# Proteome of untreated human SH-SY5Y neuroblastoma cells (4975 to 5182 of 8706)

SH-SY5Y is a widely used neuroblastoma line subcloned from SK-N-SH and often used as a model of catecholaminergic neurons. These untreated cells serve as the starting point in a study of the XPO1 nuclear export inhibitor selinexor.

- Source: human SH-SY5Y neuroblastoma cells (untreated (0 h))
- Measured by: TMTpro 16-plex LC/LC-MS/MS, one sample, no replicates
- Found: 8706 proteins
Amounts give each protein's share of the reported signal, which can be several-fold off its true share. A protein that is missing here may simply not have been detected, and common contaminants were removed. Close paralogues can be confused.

Rank,Gene,Description,Abundance (ppm)
4975,IFT46,Intraflagellar transport protein 46 homolog,19
4976,SIPA1,Signal-induced proliferation-associated protein 1,19
4977,RASA4B,Ras GTPase-activating protein 4B,19
4978,KIAA1191,Putative monooxygenase p33MONOX,19
4979,GMEB1,Glucocorticoid modulatory element-binding protein 1,19
4980,LMTK2,Serine/threonine-protein kinase LMTK2,19
4981,PPP1R13L,RelA-associated inhibitor,19
4982,PLPP3,Phospholipid phosphatase 3,19
4983,TMIGD2,Transmembrane and immunoglobulin domain-containing protein 2,19
4984,PEAK1,Inactive tyrosine-protein kinase PEAK1,19
4985,PISD,"Phosphatidylserine decarboxylase proenzyme, mitochondrial",19
4986,PALD1,Paladin,19
4987,GSTCD,Glutathione S-transferase C-terminal domain-containing protein,19
4988,ITFG1,T-cell immunomodulatory protein,19
4989,TNK1,Non-receptor tyrosine-protein kinase TNK1,19
4990,ERI3,ERI1 exoribonuclease 3,19
4991,MYG1,MYG1 exonuclease,19
4992,GUCY1B1,Guanylate cyclase soluble subunit beta-1,19
4993,MBIP,MAP3K12-binding inhibitory protein 1,19
4994,MYD88,Myeloid differentiation primary response protein MyD88,19
4995,ZNF354A,Zinc finger protein 354A,19
4996,TMED8,Protein TMED8,19
4997,AGFG1,Arf-GAP domain and FG repeat-containing protein 1,19
4998,CACNB1,Voltage-dependent L-type calcium channel subunit beta-1,19
4999,PWWP2A,PWWP domain-containing protein 2A,19
5000,TSHZ3,Teashirt homolog 3,19
5001,GIPC1,PDZ domain-containing protein GIPC1,19
5002,STBD1,Starch-binding domain-containing protein 1,19
5003,RECQL4,ATP-dependent DNA helicase Q4,19
5004,TSC22D2,TSC22 domain family protein 2,19
5005,OSBPL6,Oxysterol-binding protein-related protein 6,19
5006,F13A1,Coagulation factor XIII A chain,19
5007,CCDC25,Coiled-coil domain-containing protein 25,19
5008,UVRAG,UV radiation resistance-associated gene protein,19
5009,INO80B,INO80 complex subunit B,19
5010,MED25,Mediator of RNA polymerase II transcription subunit 25,19
5011,ZNF423,Zinc finger protein 423,19
5012,ASPM,Abnormal spindle-like microcephaly-associated protein,19
5013,PLCB1,"1-phosphatidylinositol 4,5-bisphosphate phosphodiesterase beta-1",19
5014,MACROD1,ADP-ribose glycohydrolase MACROD1,19
5015,CPNE2,Copine-2,19
5016,Q6ZND3,"cDNA FLJ16197 fis, clone CTONG1000113, highly similar to ZINC FINGER PROTEIN 184",19
5017,BBS2,BBSome complex member BBS2,19
5018,NFKBIB,NF-kappa-B inhibitor beta,19
5019,LIN54,Protein lin-54 homolog,19
5020,CTAGE9,cTAGE family member 9,19
5021,TARS3,"Threonine--tRNA ligase 2, cytoplasmic",19
5022,COASY,Bifunctional coenzyme A synthase,19
5023,MAST4,Microtubule-associated serine/threonine-protein kinase 4,19
5024,MRPS11,Small ribosomal subunit protein uS11m,19
5025,CXXC5,CXXC-type zinc finger protein 5,19
5026,POLQ,DNA polymerase theta,19
5027,CIBAR1,CBY1-interacting BAR domain-containing protein 1,19
5028,AGPAT1,1-acyl-sn-glycerol-3-phosphate acyltransferase alpha,19
5029,MED13,Mediator of RNA polymerase II transcription subunit 13,19
5030,ABCB8,Mitochondrial potassium channel ATP-binding subunit,19
5031,NDUFA11,NADH dehydrogenase [ubiquinone] 1 alpha subcomplex subunit 11,19
5032,TNIP1,TNFAIP3-interacting protein 1,19
5033,UNC119,Protein unc-119 homolog A,19
5034,APC2,Adenomatous polyposis coli protein 2,19
5035,LRFN1,Leucine-rich repeat and fibronectin type III domain-containing protein 1,19
5036,NAA20,N-alpha-acetyltransferase 20,19
5037,RABEP2,Rab GTPase-binding effector protein 2,19
5038,TRAPPC11,Trafficking protein particle complex subunit 11,19
5039,SARAF,Store-operated calcium entry-associated regulatory factor,19
5040,SIPA1L2,Signal-induced proliferation-associated 1-like protein 2,19
5041,CKS1B,Cyclin-dependent kinases regulatory subunit 1,19
5042,DNAJB5,DnaJ homolog subfamily B member 5,19
5043,ELAPOR1,Endosome/lysosome-associated apoptosis and autophagy regulator 1,19
5044,ZBTB33,Transcriptional regulator Kaiso,19
5045,CEP192,Centrosomal protein of 192 kDa,19
5046,TMEM181,Transmembrane protein 181,18
5047,CLCN3,H(+)/Cl(-) exchange transporter 3,18
5048,NEDD9,Enhancer of filamentation 1,18
5049,ANKS1A,Ankyrin repeat and SAM domain-containing protein 1A,18
5050,PLXNA3,Plexin-A3,18
5051,STK3,Serine/threonine-protein kinase 3,18
5052,ARL10,ADP-ribosylation factor-like protein 10,18
5053,SUDS3,Sin3 histone deacetylase corepressor complex component SDS3,18
5054,NAGLU,Alpha-N-acetylglucosaminidase,18
5055,SETD1A,Histone-lysine N-methyltransferase SETD1A,18
5056,SCGN,Secretagogin,18
5057,NEDD1,Protein NEDD1,18
5058,PIN4,Peptidyl-prolyl cis-trans isomerase NIMA-interacting 4,18
5059,HMGB3,High mobility group protein B3,18
5060,PHF2,Lysine-specific demethylase PHF2,18
5061,BAG4,BAG family molecular chaperone regulator 4,18
5062,RWDD4,RWD domain-containing protein 4,18
5063,CRTC2,CREB-regulated transcription coactivator 2,18
5064,CEP85,Centrosomal protein of 85 kDa,18
5065,BLTP2,Bridge-like lipid transfer protein family member 2,18
5066,MECR,"Enoyl-[acyl-carrier-protein] reductase, mitochondrial",18
5067,SDCCAG8,Serologically defined colon cancer antigen 8,18
5068,FCHSD1,F-BAR and double SH3 domains protein 1,18
5069,UBAC1,Ubiquitin-associated domain-containing protein 1,18
5070,PIK3C3,Phosphatidylinositol 3-kinase catalytic subunit type 3,18
5071,POLR1C,DNA-directed RNA polymerases I and III subunit RPAC1,18
5072,EXT2,Exostosin-2,18
5073,MED25_50321577_754aa,,18
5074,PLS1,Plastin-1,18
5075,CLYBL,"Citramalyl-CoA lyase, mitochondrial",18
5076,MANEAL,"Glycoprotein endo-alpha-1,2-mannosidase-like protein",18
5077,DCTN4,Dynactin subunit 4,18
5078,PLIN4,Perilipin-4,18
5079,FBXO38,F-box only protein 38,18
5080,FARP1,"FERM, ARHGEF and pleckstrin domain-containing protein 1",18
5081,ARHGAP36,Rho GTPase-activating protein 36,18
5082,ANKRD35,Ankyrin repeat domain-containing protein 35,18
5083,RALB,Ras-related protein Ral-B,18
5084,APIP,Methylthioribulose-1-phosphate dehydratase,18
5085,DNAJC6,Auxilin,18
5086,POLR1D,DNA-directed RNA polymerases I and III subunit RPAC2,18
5087,SMARCAL1,SWI/SNF-related matrix-associated actin-dependent regulator of chromatin subfamily A-like protein 1,18
5088,HERC5,E3 ISG15--protein ligase HERC5,18
5089,RBM41,RNA-binding protein 41,18
5090,MAST1,Microtubule-associated serine/threonine-protein kinase 1,18
5091,EML3,Echinoderm microtubule-associated protein-like 3,18
5092,SERAC1,Protein SERAC1,18
5093,BPGM,Bisphosphoglycerate mutase,18
5094,BTN2A1,Butyrophilin subfamily 2 member A1,18
5095,GALNT1,Polypeptide N-acetylgalactosaminyltransferase 1,18
5096,TTF2,Transcription termination factor 2,18
5097,MVK,Mevalonate kinase,18
5098,SETX,Probable helicase senataxin,18
5099,EFS,Embryonal Fyn-associated substrate,18
5100,PIK3C2B,Phosphatidylinositol 4-phosphate 3-kinase C2 domain-containing subunit beta,18
5101,SLC12A4,Solute carrier family 12 member 4,18
5102,STK11IP,Serine/threonine-protein kinase 11-interacting protein,18
5103,PKMYT1,Membrane-associated tyrosine- and threonine-specific cdc2-inhibitory kinase,18
5104,PELO,Protein pelota homolog,18
5105,RANBP6,Ran-binding protein 6,18
5106,GINS2,DNA replication complex GINS protein PSF2,18
5107,FOXP1,Forkhead box protein P1,18
5108,CHCHD4,Mitochondrial intermembrane space import and assembly protein 40,18
5109,ATP6V0A2,V-type proton ATPase 116 kDa subunit a 2,18
5110,BARD1,BRCA1-associated RING domain protein 1,18
5111,MEIS2,Homeobox protein Meis2,18
5112,C8orf33,UPF0488 protein C8orf33,18
5113,MAN1A2,"Mannosyl-oligosaccharide 1,2-alpha-mannosidase IB",18
5114,HCCS,Holocytochrome c-type synthase,18
5115,GATA3,Trans-acting T-cell-specific transcription factor GATA-3,18
5116,RC3H1,Roquin-1,18
5117,SLC12A9,Solute carrier family 12 member 9,18
5118,ASAP1,"Arf-GAP with SH3 domain, ANK repeat and PH domain-containing protein 1",18
5119,SLC7A2,Cationic amino acid transporter 2,18
5120,PHKB,Phosphorylase b kinase regulatory subunit beta,18
5121,MIEN1,Migration and invasion enhancer 1,18
5122,BRF2,Transcription factor IIIB 50 kDa subunit,18
5123,MIEF1,Mitochondrial dynamics protein MIEF1,18
5124,OSBPL9,Oxysterol-binding protein-related protein 9,18
5125,SKA3,Spindle and kinetochore-associated protein 3,18
5126,TMEM209,Transmembrane protein 209,18
5127,EIF2AK3,Eukaryotic translation initiation factor 2-alpha kinase 3,18
5128,WDR73,Integrator complex assembly factor WDR73,18
5129,DOCK4,Dedicator of cytokinesis protein 4,18
5130,ARL6IP6,ADP-ribosylation factor-like protein 6-interacting protein 6,18
5131,TAF6L,TAF6-like RNA polymerase II p300/CBP-associated factor-associated factor 65 kDa subunit 6L,18
5132,DLG3,Disks large homolog 3,18
5133,ZNF536,Zinc finger protein 536,18
5134,BIVM-ERCC5,BIVM-ERCC5 readthrough,18
5135,IGBP1,Immunoglobulin-binding protein 1,18
5136,STK16,Serine/threonine-protein kinase 16,18
5137,HMMR,Hyaluronan mediated motility receptor,18
5138,RPS6KA5,Ribosomal protein S6 kinase alpha-5,18
5139,CHAC2,Glutathione-specific gamma-glutamylcyclotransferase 2,18
5140,B3KMD7,"cDNA FLJ10753 fis, clone NT2RP3004539, highly similar to Pentatricopeptide repeat protein 1",18
5141,MSL2,E3 ubiquitin-protein ligase MSL2,18
5142,PLEKHG4,Puratrophin-1,18
5143,USF1,Upstream stimulatory factor 1,18
5144,CHM,Rab proteins geranylgeranyltransferase component A 1,18
5145,PPIP5K1,Inositol hexakisphosphate and diphosphoinositol-pentakisphosphate kinase 1,18
5146,PPP1R13B,Apoptosis-stimulating of p53 protein 1,18
5147,FAHD2A,"Oxaloacetate tautomerase FAHD2A, mitochondrial",18
5148,ZNF593,Zinc finger protein 593,18
5149,NPC2,NPC intracellular cholesterol transporter 2,18
5150,ACTR8,Actin-related protein 8,18
5151,CNOT8,CCR4-NOT transcription complex subunit 8,18
5152,ODR4,Protein odr-4 homolog,18
5153,DENND10,DENN domain-containing protein 10,18
5154,CCDC46,CCDC46 protein,18
5155,PTAR1,Protein prenyltransferase alpha subunit repeat-containing protein 1,18
5156,HSPA12A,Heat shock 70 kDa protein 12A,18
5157,ERCC5,DNA excision repair protein ERCC-5,18
5158,SBNO2,Protein strawberry notch homolog 2,18
5159,NAGK,N-acetyl-D-glucosamine kinase,18
5160,PHF20,PHD finger protein 20,18
5161,WASL,Actin nucleation-promoting factor WASL,18
5162,RMI1,RecQ-mediated genome instability protein 1,18
5163,PACSIN3,Protein kinase C and casein kinase substrate in neurons protein 3,18
5164,MCUR1,Mitochondrial calcium uniporter regulator 1,18
5165,MMP2,72 kDa type IV collagenase,18
5166,CRAT,Carnitine O-acetyltransferase,18
5167,PDLIM3,PDZ and LIM domain protein 3,18
5168,IQCB1,IQ calmodulin-binding motif-containing protein 1,18
5169,JAK1,Tyrosine-protein kinase JAK1,18
5170,RADIL,Ras-associating and dilute domain-containing protein,18
5171,EPC1,Enhancer of polycomb homolog 1,18
5172,WDR41,WD repeat-containing protein 41,18
5173,NDUFB5,"NADH dehydrogenase [ubiquinone] 1 beta subcomplex subunit 5, mitochondrial",18
5174,ICMT,Protein-S-isoprenylcysteine O-methyltransferase,18
5175,GAB2,GRB2-associated-binding protein 2,18
5176,PAPSS2,Bifunctional 3'-phosphoadenosine 5'-phosphosulfate synthase 2,18
5177,SREK1IP1,Protein SREK1IP1,18
5178,METTL15,12S rRNA N(4)-cytidine methyltransferase METTL15,18
5179,RUNDC3A,RUN domain-containing protein 3A,18
5180,TCEAL4,Transcription elongation factor A protein-like 4,18
5181,ZFHX4,Zinc finger homeobox protein 4,18
5182,ZNF48,Zinc finger protein 48,18